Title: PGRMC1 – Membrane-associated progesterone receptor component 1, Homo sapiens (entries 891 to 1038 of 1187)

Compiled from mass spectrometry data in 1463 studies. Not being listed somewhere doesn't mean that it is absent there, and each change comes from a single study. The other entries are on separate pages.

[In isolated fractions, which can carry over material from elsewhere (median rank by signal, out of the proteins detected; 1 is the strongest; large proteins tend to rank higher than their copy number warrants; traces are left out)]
  U2OS cells, nucleus [rank 300 of 3100 (1 study)]
  Ewing sarcoma xenograft tumors, plasma membrane (Homo sapiens with Mus musculus) [rank 230 of 1800 (1 study)]
  liver, RIPA-soluble fraction [rank 260 of 2200 (1 study)]
  prefrontal cortex, small extracellular vesicles [rank 120 of 510 (1 study)]
  LAPC-4 cells, extracellular vesicles [rank 410 of 5600 (1 study)]
  substantia nigra pars compacta, neuromelanin granules [rank 190 of 1200 (1 study)]
  PNT2 cells, membranes [rank 320 of 3000 (1 study)]
  SH-SY5Y cells, extracellular neuromelanin-like granules [rank 250 of 1900 (1 study)]
  fibroblasts, mitochondria [rank 280 of 2300 (1 study)]
  Kelly cells, plasma membrane [rank 350 of 3400 (1 study)]
  MCF7 cells, membrane and organelle fraction [rank 260 of 1800 (1 study)]
  lung, soluble fraction [rank 300 of 2300 (1 study)]
  engineered vascular tissue, soluble extract [rank 570 of 8100 (1 study)]
  blood plasma, extracellular vesicles [rank 330 of 2700 (2 studies, 200 to 460)]
  hippocampus, lysis buffer extract [rank 420 of 4300 (1 study)]
  NLF cells, plasma membrane [rank 430 of 4300 (1 study)]
  liver, S9 fraction [rank 190 of 850 (1 study)]
  HCT116 cells, membranes [rank 380 of 3100 (2 studies, 370 to 390)]
  iPSC-derived cortical neurons, insoluble fraction [rank 400 of 3200 (1 study)]
  MCF7 cells, nucleus [rank 220 of 980 (1 study)]
  glomerulus, cellular fraction [rank 340 of 2300 (1 study)]
  IMR-90 cells, soluble fraction [rank 610 of 7100 (1 study)]
  retinal pigment epithelium, mitochondria-enriched fraction [rank 480 of 4100 (1 study)]
  myoblasts, membranes [rank 430 of 3000 (1 study)]
  HEK293 cells, soluble fraction [rank 510 of 4300 (1 study)]
  kidney tubulointerstitium, cellular fraction [rank 350 of 2000 (1 study)]
  NBL-S cells, plasma membrane [rank 550 of 4800 (1 study)]
  MRC-5 cells, membranes [rank 420 of 2800 (1 study)]
  liver, low-speed pellet [rank 490 of 3600 (1 study)]
  ascites, extracellular vesicles [rank 330 of 1500 (1 study)]
  DOK cells, migrasomes [rank 410 of 2300 (1 study)]
  HEK293T cells, FUS droplets [rank 420 of 2400 (1 study)]
  K562 cells, mitochondria [rank 510 of 3100 (1 study)]
  HEK293T cells, gel filtration complex fractions [rank 360 of 1500 (1 study)]
  MCF-7 cells, extracellular vesicles [rank 430 of 2100 (1 study)]
  Jurkat cells, SMA-resistant membranes [rank 360 of 1500 (1 study)]
  kidney organoids, cellular fraction [rank 610 of 4100 (1 study)]
  frontal cortex, aggregate-depleted supernatant [rank 380 of 1500 (1 study)]
  frontal cortex, sarkosyl-insoluble fraction [rank 370 of 1400 (2 studies, 180 to 560)]
  brain microvessels, microvessels [rank 400 of 1600 (1 study)]
  vascular smooth muscle cells, extracellular vesicles [rank 630 of 3900 (1 study)]
  HEK293T cells, microsomes [rank 820 of 6400 (1 study)]
  retina, lysis buffer extract [rank 700 of 4400 (1 study)]
  HEK293T cells, extracellular vesicles [rank 610 of 3400 (2 studies, 580 to 630)]
  HCT116 cells, nucleus [rank 620 of 3500 (1 study)]
  BEAS-2B cells, cytoplasm [rank 660 of 3800 (1 study)]
  IMR-90 cells, insoluble fraction [rank 910 of 7300 (1 study)]
  angular gyrus, sarkosyl-insoluble fraction [rank 930 of 7500 (1 study)]
  KM12L4a cells, culture medium [rank 560 of 2700 (1 study)]
  16HBE14o- cells, microvesicles (Homo sapiens with Mycobacteroides abscessus) [rank 750 of 4500 (1 study)]
  SW480 cells, culture medium [rank 820 of 5100 (1 study)]
  K562 cells, lysosomes [rank 700 of 3700 (1 study)]
  umbilical vein endothelial cells, mitochondria [rank 630 of 2900 (1 study)]
  aorta, anion exchange late peak [rank 480 of 1700 (1 study)]
  iPSC-derived astrocytes, extracellular vesicles (Homo sapiens with JC polyomavirus) [rank 710 of 3600 (1 study)]
  foreskin fibroblasts, nucleus [rank 790 of 4500 (1 study)]
  pancreatic cancer cell lines, nucleus [rank 650 of 2800 (1 study)]
  kidney organoids, extracellular matrix [rank 740 of 3500 (1 study)]
  fetal cortex cerebroids, cellular CHAPS-soluble fraction [rank 650 of 2700 (1 study)]
  breast adipose tissue, extracellular vesicles [rank 620 of 2300 (1 study)]
  MIA PaCa-2 cells, membranes [rank 630 of 2300 (1 study)]
  pancreatic cancer cell lines, cell surface [rank 840 of 3600 (1 study)]
  PC-3 cells, membranes [rank 990 of 4600 (1 study)]
  AMO-1 cells, cell surface [rank 860 of 3400 (1 study)]
  iPSC-derived astrocytes, extracellular vesicles [rank 910 of 3600 (1 study)]
  white matter, extracellular vesicles [rank 910 of 3500 (1 study)]
  angular gyrus, Sarkosyl-soluble fraction [rank 1100 of 4000 (1 study)]
  fibroblasts, organelles [rank 1400 of 6700 (1 study)]
  cerebral cortex, synaptoneurosomes [rank 1300 of 5400 (1 study)]
  MDA-MB-231 cells, cytosol [rank 1100 of 4200 (1 study)]
  naive pluripotent stem cells, chromatin [rank 1300 of 5600 (1 study)]
  fibroblasts, organelles (Homo sapiens with Murine respirovirus) [rank 1500 of 6700 (1 study)]
  BLaER1 cells, chromatin [rank 1300 of 4800 (1 study)]
  metastatic melanoma tissue, extracellular vesicles [rank 1500 of 6000 (1 study)]
  LS1034 cells, culture medium [rank 1600 of 5700 (1 study)]

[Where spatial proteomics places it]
  endoplasmic reticulum [U2OS cells, Flp-In 293 cells, MRC-5 cells, fibroblasts, HFFF2 cells, liver, HEK293 cells, SGBS adipocytes, THP-1 cells, iNeurons, CFBE41o- cells, A549 cells]

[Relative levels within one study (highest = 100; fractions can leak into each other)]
  bone cancer cell lines 100, central nervous system cancer cell lines 93, kidney cancer cell lines 88, autonomic ganglia cancer cell lines 82, down to haematopoietic and lymphoid cancer cell lines 34
  SK-BR-3 cells 100, HCC70 cells 87, HCC1187 cells 78, BT-549 cells 66, down to HCC1569 cells 57
  cortical neurons 100, induced pluripotent stem cells 77, neural progenitor cells 37
  hepatocytes 100, Kupffer cells 20, hepatic stellate cells 7, liver sinusoidal endothelial cells 2
  induced pluripotent stem cells 100, HT-29 cells 60, RKO cells 50
  embryonic stem cells 100, embryoid bodies 72, foreskin fibroblasts 52
  HL-60 cells 100, PLB-985 cells 53, KG-1a cells 52, U-937 cells 48, down to OCI-AML3 cells 15
  RPMI-7951 cells 100, SH-4 cells 72, SK-MEL-1 cells 65, SK-MEL-3 cells 64, down to A375 cells 25
  KYSE-270 cells 100, SU.86.86 cells 37, TT cells 30, COR-L24 cells 23
  foreskin fibroblasts 100, embryonic stem cells 33, 2102Ep cells 25
  subplate 100, striatum 96, cerebellar cortex 90, medial ganglionic eminence 89, down to cerebral cortex 47
  MKN cells 100, HFE cells 41, NUGC cells 32
  induced pluripotent stem cells 100, iPSC-derived endothelial cells 39, HUVEC 21
  fractions of trophectoderm stem cells: nanovesicles 100, whole 18, extracellular vesicles 12
  HEK293T cells 100, SK-N-AS cells 80, CAL-33 cells 35, Jurkat cells 20
  adipocytes 100, white adipose tissue 56, stromal vascular fraction 31
  HEK293T cells 100, U2OS cells 74, RPE1 cells 42, HCT116 cells 42
  SNU-182 cells 100, SNU-387 cells 57, HLE cells 30, Huh7 cells 28, down to HLF cells 11
  A431 cells 100, MCF7 cells 87, NCI-H2030 cells 67, LPS141 cells 66, down to SK-MEL-147 cells 25
  SW1990 cells 100, HPAC cells 35, AsPC-1 cells 32, MIA PaCa-2 cells 20, down to PANC-1 cells 14
  SNU-182 cells 100, SNU-387 cells 57, PH5CH-LTm cells 30, HLE cells 30, down to HLF cells 11
  NCI-H1437 cells culture medium 100, NCI-H23 cells culture medium 65, NCI-H1975 cells culture medium 32
  GIN31 cells membranes 100, GIN28 cells membranes 76, GIN8 cells membranes 71, astrocytes membranes 37
  CaOV3 cells 100, SK-OV-3 cells 55, NIH:OVCAR-3 cells 51, A2780 cells 44, down to ES-2 cells 20
  terminal ileum 100, proximal colon 55, distal colon 49
  fractions of HEK293T cells: REEP5-positive ER membrane vesicles 100, microsomes 13, whole 6
  fractions of HEK293T cells: SEC61b-positive ER membrane vesicles 100, microsomes 18, whole 7
  fractions of MDA-MB-231 cells: motile vesicles 100, blebbisomes 50, large extracellular vesicles 46, small extracellular vesicles 4

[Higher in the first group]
  22Rv1 prostate cancer cells vs benign RWPE-1 cells, both in MEM, in human 22Rv1 prostate cancer cells vs human RWPE-1 benign prostate epithelial cells: 1.7-fold (n=3)
  osteogenic induction for 14 days vs growth medium (day 0), mock control cells, in human ASC/TERT1 adipose-derived mesenchymal stem cells carrying an empty vector: 1.8-fold (n=3)
  SARS-CoV-2 infection vs mock, in primary human brain astrocytes cultured from healthy cortical tissue: 1.5-fold (n=3)
  HIV-1 and SARS-CoV-2 co-infection vs mock, in primary human brain astrocytes cultured from healthy cortical tissue: 1.3-fold (n=3)
  EBV infection (4 days) vs uninfected, in primary B cells isolated from human peripheral blood and cultured: 1.6-fold (n=3)
  EBV infection (7 days) vs uninfected, in primary B cells isolated from human peripheral blood and cultured: 1.6-fold (n=3)
  EBV infection (14 days) vs uninfected, in primary B cells isolated from human peripheral blood and cultured: 1.8-fold (n=3)
  EBV infection (28 days) vs uninfected, in primary B cells isolated from human peripheral blood and cultured: 2.5-fold (n=3)
  adipogenic differentiation (14 days) vs undifferentiated, in human bone marrow-derived mesenchymal stromal cells expanded in culture: 2.6-fold (n=5)
  neurons vs neural progenitor cells, in cortical neurons differentiated from human induced pluripotent stem cells vs neural progenitor cells differentiated from human induced pluripotent stem cells: 2.6-fold (n=6)
  cortical organoids (IDMA medium) vs undifferentiated iPSCs, in 10-week cortical organoids differentiated from human induced pluripotent stem cells vs human induced pluripotent stem cells (UCLiOO017-A-1 line): 1.6-fold (n=3)
  cortical organoids (BrainPhys medium) vs undifferentiated iPSCs, in 10-week cortical organoids differentiated from human induced pluripotent stem cells vs human induced pluripotent stem cells (UCLiOO017-A-1 line): 1.5-fold (n=3)
  Torin plus CK2 inhibitor vs Torin alone, in cultured human cells (FamC set): 1.7-fold (n=4)
  Torin plus ATR inhibitor vs Torin alone, in cultured human cells (FamC set): 1.6-fold (n=4)
  rosiglitazone vs solvent control, in adipocytes differentiated in culture from stromal vascular fraction cells of human subcutaneous adipose tissue: 1.7-fold (n=7)
  neoplastic parenchyma vs histologically healthy acinar parenchyma, in microdissected parenchymal regions of pancreas from pancreatic ductal adenocarcinoma patients: 2.2-fold (n=9)
  CSC-enriched spheroids in serum-free 3D culture vs adherent parental cells in serum-containing medium, in human HCT116 colorectal cancer cells: 2-fold (n=3)
  MRPS31 knockout vs wild type, in human HEK293 cells: 1.6-fold (n=4)
  cPDS vs untreated, in human HEK293T cells: 2.4-fold (n=5)
  RSL3 vs vehicle (DMSO), in human HT-1080 fibrosarcoma cells: 1.4-fold (n=3)
  MERS-CoV infection (24 h) vs mock, in human Huh7 hepatoma cells: 1.4-fold (n=3)
  PHLDA1 silencing vs control shRNA, in human IMR-32 neuroblastoma cells stably transduced with shRNA lentivirus: 1.5-fold (n=5)
  Inflachromene (5 days) vs untreated, in proliferative early-passage human IMR90 lung fibroblasts: 2.8-fold (n=3)
  day 1 vs day 0 of neuronal differentiation, in H9 human embryonic stem cells differentiating into induced neurons by NGN2 induction: 1.5-fold (n=2)
  day 2 vs day 0 of neuronal differentiation, in H9 human embryonic stem cells differentiating into induced neurons by NGN2 induction: 1.4-fold (n=2)
  day 6 vs day 0 of neuronal differentiation, in H9 human embryonic stem cells differentiating into induced neurons by NGN2 induction: 1.5-fold (n=2)
  day 8 vs day 0 of neuronal differentiation, in H9 human embryonic stem cells differentiating into induced neurons by NGN2 induction: 2.1-fold (n=2); this study has 4 more such comparisons
  ATG12 knockout vs wild type, in human H9 embryonic stem cell-derived induced neurons at day 20 of differentiation: 1.6-fold (n=4)
  day 14 of neuronal induction vs undifferentiated iPSCs, in human iPSC-derived cells carrying doxycycline-inducible NGN2, cultured feeder-free: 1.8-fold (n=3)
  JC polyomavirus infection (day 14) vs mock infection, in small extracellular vesicles from the supernatant of human iPSC-derived astrocytes: 1.6-fold (n=4)
  JC polyomavirus infection (day 21) vs mock infection, in small extracellular vesicles from the supernatant of human iPSC-derived astrocytes: 1.9-fold (n=4)
  TNFα and IL-1β stimulation (14 days) vs unstimulated, in small extracellular vesicles from the supernatant of human iPSC-derived astrocytes: 2.3-fold (n=5)
  day 7 of neuronal differentiation vs undifferentiated iPSCs, in human KOLF2.1J iPSCs differentiated into neurons in culture: 2.3-fold (n=5)
  day 14 of neuronal differentiation vs undifferentiated iPSCs, in human KOLF2.1J iPSCs differentiated into neurons in culture: 1.8-fold (n=5)
  day 28 of neuronal differentiation vs undifferentiated iPSCs, in human KOLF2.1J iPSCs differentiated into neurons in culture: 2.2-fold (n=5)
  day 3 vs day 0 of doxycycline-induced NGN3 differentiation, in human NGN3-inducible iPSC-derived neurons (NGN3m line) differentiated in culture: 1.6-fold (n=3)
  day 5 vs day 0 of doxycycline-induced NGN3 differentiation, in human NGN3-inducible iPSC-derived neurons (NGN3m line) differentiated in culture: 1.8-fold (n=3)
  day 4 of differentiation vs day 0 iPSCs, in human Ff-I01 iPSCs differentiated into hepatocyte-like cells in 2D culture: 2.2-fold (n=2)
  day 7 of differentiation vs day 0 iPSCs, in human Ff-I01 iPSCs differentiated into hepatocyte-like cells in 2D culture: 2.5-fold (n=3)
  day 9 of differentiation vs day 0 iPSCs, in human Ff-I01 iPSCs differentiated into hepatocyte-like cells in 2D culture: 2.3-fold (n=3)
  day 11 of differentiation vs day 0 iPSCs, in human Ff-I01 iPSCs differentiated into hepatocyte-like cells in 2D culture: 3-fold (n=3); this study has 3 more such comparisons
  ATP6V1E1 knockdown vs non-targeting control, in lysosomes isolated by Lyso-IP from human K562 CRISPRi cells (total lysosomal extract): 1.4-fold (n=3)
  hepatocellular carcinoma vs intrahepatic cholangiocarcinoma on normal liver, in fresh-frozen tumour tissue from patients with liver or bile duct cancers: 4.6-fold (n=6)
  day 15 of differentiation vs day 0, wild type, in human LUHMES cells differentiated towards neurons in culture: 2.2-fold (n=3)